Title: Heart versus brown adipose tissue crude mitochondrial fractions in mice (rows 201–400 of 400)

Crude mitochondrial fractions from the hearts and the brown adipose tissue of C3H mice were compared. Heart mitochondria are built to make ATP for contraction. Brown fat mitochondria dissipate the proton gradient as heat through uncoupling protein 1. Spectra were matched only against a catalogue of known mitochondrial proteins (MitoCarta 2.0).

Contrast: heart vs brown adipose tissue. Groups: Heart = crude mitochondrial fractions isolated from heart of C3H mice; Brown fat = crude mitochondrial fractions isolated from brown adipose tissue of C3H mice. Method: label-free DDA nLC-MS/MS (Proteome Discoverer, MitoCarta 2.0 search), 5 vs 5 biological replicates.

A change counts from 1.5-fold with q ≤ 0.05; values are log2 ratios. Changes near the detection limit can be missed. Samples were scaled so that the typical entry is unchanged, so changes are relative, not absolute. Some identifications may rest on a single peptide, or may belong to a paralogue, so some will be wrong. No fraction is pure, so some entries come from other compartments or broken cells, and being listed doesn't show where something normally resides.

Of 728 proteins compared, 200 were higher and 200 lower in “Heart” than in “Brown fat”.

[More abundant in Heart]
gene,protein_name,log2_fold_change
Pck2,"Phosphoenolpyruvate carboxykinase [GTP], mitochondrial",+1.7
Ndufb8,"NADH dehydrogenase [ubiquinone] 1 beta subcomplex subunit 8, mitochondrial",+1.7
Ndufa8,NADH dehydrogenase [ubiquinone] 1 alpha subcomplex subunit 8,+1.7
Ndufs3,"NADH dehydrogenase [ubiquinone] iron-sulfur protein 3, mitochondrial",+1.7
Ndufa1,NADH dehydrogenase [ubiquinone] 1 alpha subcomplex subunit 1,+1.7
NP_001093208,GeneID:246738 Dnajc28,+1.7
Ndufa5,NADH dehydrogenase [ubiquinone] 1 alpha subcomplex subunit 5,+1.7
Ndufb10,NADH dehydrogenase [ubiquinone] 1 beta subcomplex subunit 10,+1.6
Sirt5,"NAD-dependent protein deacylase sirtuin-5, mitochondrial",+1.6
Opa3,Optic atrophy 3 protein homolog,+1.6
Ndufc2,NADH dehydrogenase [ubiquinone] 1 subunit C2,+1.6
NP_001074509,,+1.6
Mdh1,"Malate dehydrogenase, cytoplasmic",+1.6
Slc25a31,ADP/ATP translocase 4,+1.6
Ndufs2,"NADH dehydrogenase [ubiquinone] iron-sulfur protein 2, mitochondrial",+1.6
Ethe1,"Persulfide dioxygenase ETHE1, mitochondrial",+1.5
Otc,"Ornithine transcarbamylase, mitochondrial",+1.5
Uqcr10,Cytochrome b-c1 complex subunit 9,+1.5
Ndufa7,NADH dehydrogenase [ubiquinone] 1 alpha subcomplex subunit 7,+1.5
Dmac2l,"ATP synthase subunit s, mitochondrial",+1.5
Tfam,"Transcription factor A, mitochondrial",+1.5
Ndufa9,"NADH dehydrogenase [ubiquinone] 1 alpha subcomplex subunit 9, mitochondrial",+1.5
Oat,"Ornithine aminotransferase, mitochondrial",+1.5
Ndufs6,"NADH dehydrogenase [ubiquinone] iron-sulfur protein 6, mitochondrial",+1.4
Ndufa10,"NADH dehydrogenase [ubiquinone] 1 alpha subcomplex subunit 10, mitochondrial",+1.4
Prdx4,Peroxiredoxin-4,+1.4
NP_848914,,+1.4
Ndufb3,NADH dehydrogenase [ubiquinone] 1 beta subcomplex subunit 3,+1.4
Sirt3,NAD-dependent protein deacetylase sirtuin-3,+1.4
Echdc2,"Enoyl-CoA hydratase domain-containing protein 2, mitochondrial",+1.4
Msrb2,"Methionine-R-sulfoxide reductase B2, mitochondrial",+1.4
Rps18,Small ribosomal subunit protein uS13,+1.3
Aldh1l2,Mitochondrial 10-formyltetrahydrofolate dehydrogenase,+1.3
Iba57,"Iron-sulfur cluster assembly factor IBA57, mitochondrial",+1.3
Hk1,Hexokinase-1,+1.3
Ndufb11,"NADH dehydrogenase [ubiquinone] 1 beta subcomplex subunit 11, mitochondrial",+1.3
Ndufb2,"NADH dehydrogenase [ubiquinone] 1 beta subcomplex subunit 2, mitochondrial",+1.3
Dglucy,"D-glutamate cyclase, mitochondrial",+1.3
D2hgdh,"D-2-hydroxyglutarate dehydrogenase, mitochondrial",+1.2
Prdx2,Peroxiredoxin-2,+1.2
Cbr2,Carbonyl reductase [NADPH] 2,+1.2
L2hgdh,"L-2-hydroxyglutarate dehydrogenase, mitochondrial",+1.2
Coq9,"Ubiquinone biosynthesis protein COQ9, mitochondrial",+1.2
Macrod1,ADP-ribose glycohydrolase MACROD1,+1.2
Cox7a2,"Cytochrome c oxidase subunit 7A2, mitochondrial",+1.2
Coq7,"NADPH-dependent 3-demethoxyubiquinone 3-hydroxylase, mitochondrial",+1.2
Mrpl47,Large ribosomal subunit protein uL29m,+1.1
Grhpr,Glyoxylate reductase/hydroxypyruvate reductase,+1.1
Ivd,"Isovaleryl-CoA dehydrogenase, mitochondrial",+1.1
Fahd1,"Oxaloacetate tautomerase FAHD1, mitochondrial",+1.1
Coq5,"2-methoxy-6-polyprenyl-1,4-benzoquinol methylase, mitochondrial",+1.1
Plpbp,Pyridoxal phosphate homeostasis protein,+1.1
Spg7,Mitochondrial inner membrane m-AAA protease component paraplegin,+1.1
Crot,Peroxisomal carnitine O-octanoyltransferase,+1.0
Mtfp1,Mitochondrial fission process protein 1,+1.0
Aldh5a1,"Succinate-semialdehyde dehydrogenase, mitochondrial",+1.0
Apoo,MICOS complex subunit Mic26,+1.0
Mrpl28,Large ribosomal subunit protein bL28m,+1.0
Mrpl33,Large ribosomal subunit protein bL33m,+1.0
Lyrm7,Complex III assembly factor LYRM7,+1.0
Vdac2,Non-selective voltage-gated ion channel VDAC2,+1.0
Nudt8,Mitochondrial coenzyme A diphosphatase NUDT8,+1.0
Mix23,Protein MIX23,+1.0
Prdx5,"Peroxiredoxin-5, mitochondrial",+1.0
Pdk1,"[Pyruvate dehydrogenase (acetyl-transferring)] kinase isozyme 1, mitochondrial",+1.0
Cox7a2l,"Cytochrome c oxidase subunit 7A2-like, mitochondrial",+1.0
Mrps21,Small ribosomal subunit protein bS21m,+1.0
Rtn4ip1,"NAD(P)H oxidoreductase RTN4IP1, mitochondrial",+0.9
Mdh2,"Malate dehydrogenase, mitochondrial",+0.9
Lyrm4,LYR motif-containing protein 4,+0.9
Fxn,"Frataxin, mitochondrial",+0.9
Ppa2,"Inorganic pyrophosphatase 2, mitochondrial",+0.9
Acaa1a,"3-ketoacyl-CoA thiolase A, peroxisomal",+0.9
Uqcrfs1,"Cytochrome b-c1 complex subunit Rieske, mitochondrial",+0.9
Aadat,"Kynurenine/alpha-aminoadipate aminotransferase, mitochondrial",+0.8
Tubb3,Tubulin beta-3 chain,+0.8
NP_031599,,+0.8
Afg3l2,Mitochondrial inner membrane m-AAA protease component AFG3L2,+0.8
Sdhc,"Succinate dehydrogenase cytochrome b560 subunit, mitochondrial",+0.8
Hccs,Holocytochrome c-type synthase,+0.8
Gatd3,"Glutamine amidotransferase-like class 1 domain-containing protein 3, mitochondrial",+0.8
Fam162a,Protein FAM162A,+0.8
Pdf,"Peptide deformylase, mitochondrial",+0.8
Mrpl27,Large ribosomal subunit protein bL27m,+0.8
Nfs1,Cysteine desulfurase,+0.7
Ssbp1,"Single-stranded DNA-binding protein, mitochondrial",+0.7
Shmt2,"Serine hydroxymethyltransferase, mitochondrial",+0.7
Uqcrc2,"Cytochrome b-c1 complex subunit 2, mitochondrial",+0.7
Sod2,"Superoxide dismutase [Mn], mitochondrial",+0.7
Ccdc90b,"Coiled-coil domain-containing protein 90B, mitochondrial",+0.7
Acad11,Acyl-CoA dehydrogenase family member 11,+0.7
Uqcrq,Cytochrome b-c1 complex subunit 8,+0.7
Auh,"Methylglutaconyl-CoA hydratase, mitochondrial",+0.7
NP_058043,,+0.7
Slc25a46,Mitochondrial outer membrane protein SLC25A46,+0.6
Tufm,"Elongation factor Tu, mitochondrial",+0.6
Mrpl15,Large ribosomal subunit protein uL15m,+0.6
Rps14,Small ribosomal subunit protein uS11,+0.6
NP_035597,,+0.6
Abcb7,"Iron-sulfur clusters transporter ABCB7, mitochondrial",+0.6
Smim20,Small integral membrane protein 20,+0.6
Uqcrc1,"Cytochrome b-c1 complex subunit 1, mitochondrial",+0.6
NP_080495,GeneID:67530 Uqcrb,+0.6

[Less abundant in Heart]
gene_name,protein,log2_fold_change
Q0VG49,Uncharacterized protein C15orf61 homolog,-1.2
Ak2,"Adenylate kinase 2, mitochondrial",-1.2
Bcl2l13,Bcl-2-like protein 13,-1.2
Fdx1,"Adrenodoxin, mitochondrial",-1.2
NP_001139684,,-1.2
Pccb,"Propionyl-CoA carboxylase beta chain, mitochondrial",-1.2
Mrps35,Small ribosomal subunit protein mS35,-1.2
Fdxr,"NADPH:adrenodoxin oxidoreductase, mitochondrial",-1.2
Hagh,"Hydroxyacylglutathione hydrolase, mitochondrial",-1.2
Suclg2,"Succinate--CoA ligase [GDP-forming] subunit beta, mitochondrial",-1.2
Mpc1,Mitochondrial pyruvate carrier 1,-1.2
Ndufaf1,"Complex I intermediate-associated protein 30, mitochondrial",-1.2
Mthfs,5-formyltetrahydrofolate cyclo-ligase,-1.1
Dap3,Small ribosomal subunit protein mS29,-1.1
Ldhd,"Probable D-lactate dehydrogenase, mitochondrial",-1.1
Adhfe1,"Hydroxyacid-oxoacid transhydrogenase, mitochondrial",-1.1
Coq10b,"Coenzyme Q-binding protein COQ10 homolog B, mitochondrial",-1.1
Mrps7,Small ribosomal subunit protein uS7m,-1.1
Nipsnap3b,Protein NipSnap homolog 3B,-1.1
Oxa1l,Mitochondrial inner membrane protein OXA1L,-1.1
Slc25a10,Mitochondrial dicarboxylate carrier,-1.1
Fahd2a,"Oxaloacetate tautomerase Fahd2a, mitochondrial",-1.1
Ptges2,Prostaglandin E synthase 2,-1.1
Mrps23,Small ribosomal subunit protein mS23,-1.1
Chchd5,Coiled-coil-helix-coiled-coil-helix domain-containing protein 5,-1.1
Afg3l1,Mitochondrial inner membrane m-AAA protease component AFG3L1,-1.0
Vwa8,von Willebrand factor A domain-containing protein 8,-1.0
Ptcd3,Small ribosomal subunit protein mS39,-1.0
Acsl4,Long-chain-fatty-acid--CoA ligase 4,-1.0
Rdh13,Retinol dehydrogenase 13,-1.0
Clpx,"ATP-dependent clpX-like chaperone, mitochondrial",-1.0
Cbr3,Carbonyl reductase [NADPH] 3,-1.0
Aco1,Cytoplasmic aconitate hydratase,-1.0
Ckmt1,"Creatine kinase U-type, mitochondrial",-1.0
Cmc1,COX assembly mitochondrial protein homolog,-1.0
Wars2,"Tryptophan--tRNA ligase, mitochondrial",-1.0
Dbt,"Lipoamide acyltransferase component of branched-chain alpha-keto acid dehydrogenase complex, mitochondrial",-1.0
Hars2,"Histidine--tRNA ligase, mitochondrial",-1.0
Mocs1,Molybdenum cofactor biosynthesis protein 1,-1.0
Q8VE95,UPF0598 protein C8orf82 homolog,-1.0
NP_031559,GeneID:12039 Bckdha,-1.0
Surf1,Surfeit locus protein 1,-1.0
Hibadh,"3-hydroxyisobutyrate dehydrogenase, mitochondrial",-1.0
NP_080774,,-1.0
Aldh3a2,Aldehyde dehydrogenase family 3 member A2,-1.0
NP_058561,GeneID:53415 Htatip2,-0.9
Mpc2,Mitochondrial pyruvate carrier 2,-0.9
Tmem143,Transmembrane protein 143,-0.9
Pdk4,"[Pyruvate dehydrogenase (acetyl-transferring)] kinase isozyme 4, mitochondrial",-0.9
Gfer,FAD-linked sulfhydryl oxidase ALR,-0.9
Abcd3,ATP-binding cassette sub-family D member 3,-0.9
Timm50,Mitochondrial import inner membrane translocase subunit TIM50,-0.9
Mrps27,Small ribosomal subunit protein mS27,-0.9
Dhrs1,Dehydrogenase/reductase SDR family member 1,-0.9
NP_570954,,-0.9
NP_598531,,-0.9
Mrps15,Small ribosomal subunit protein uS15m,-0.9
Glod4,Glyoxalase domain-containing protein 4,-0.8
Mrps2,Small ribosomal subunit protein uS2m,-0.8
Clybl,"Citramalyl-CoA lyase, mitochondrial",-0.8
Ehhadh,Peroxisomal bifunctional enzyme,-0.8
Ephx2,Bifunctional epoxide hydrolase 2,-0.8
Clpb,Mitochondrial disaggregase,-0.8
Cat,Catalase,-0.8
Acot9,"Acyl-coenzyme A thioesterase 9, mitochondrial",-0.8
Foxred1,FAD-dependent oxidoreductase domain-containing protein 1,-0.8
Mtif2,"Translation initiation factor IF-2, mitochondrial",-0.8
Acad10,Acyl-CoA dehydrogenase family member 10,-0.8
Hint1,Adenosine 5'-monophosphoramidase HINT1,-0.8
Maob,Amine oxidase [flavin-containing] B,-0.8
Aass,"Alpha-aminoadipic semialdehyde synthase, mitochondrial",-0.7
Mtch2,Mitochondrial carrier homolog 2,-0.7
Idh3g,"Isocitrate dehydrogenase [NAD] subunit gamma 1, mitochondrial",-0.7
Acad9,"Complex I assembly factor ACAD9, mitochondrial",-0.7
Gcsh,"Glycine cleavage system H protein, mitochondrial",-0.7
Aldh2,"Aldehyde dehydrogenase, mitochondrial",-0.7
Txnrd2,"Thioredoxin reductase 2, mitochondrial",-0.7
Timm10b,Mitochondrial import inner membrane translocase subunit Tim10 B,-0.7
Acsm1,"Acyl-coenzyme A synthetase ACSM1, mitochondrial",-0.7
Trap1,"Heat shock protein 75 kDa, mitochondrial",-0.7
Acsf2,"Medium-chain acyl-CoA ligase ACSF2, mitochondrial",-0.7
Selenoo,"Protein adenylyltransferase SelO, mitochondrial",-0.7
Aifm2,Ferroptosis suppressor protein 1,-0.7
Hibch,"3-hydroxyisobutyryl-CoA hydrolase, mitochondrial",-0.7
Timm44,Mitochondrial import inner membrane translocase subunit TIM44,-0.7
Pnpla8,Calcium-independent phospholipase A2-gamma,-0.6
Tomm70,Mitochondrial import receptor subunit TOM70,-0.6
Tomm20,Mitochondrial import receptor subunit TOM20 homolog,-0.6
Rexo2,"Oligoribonuclease, mitochondrial",-0.6
Timm10,Mitochondrial import inner membrane translocase subunit Tim10,-0.6
Acaa2,"3-ketoacyl-CoA thiolase, mitochondrial",-0.6
Uqcc4,Ubiquinol-cytochrome c reductase complex assembly factor 4,-0.6
Mrpl16,Large ribosomal subunit protein uL16m,-0.6
Dlat,"Dihydrolipoyllysine-residue acetyltransferase component of pyruvate dehydrogenase complex, mitochondrial",-0.6
Ak3,"GTP:AMP phosphotransferase AK3, mitochondrial",-0.6
Mccc2,"Methylcrotonoyl-CoA carboxylase beta chain, mitochondrial",-0.6
Rhot1,Mitochondrial Rho GTPase 1,-0.6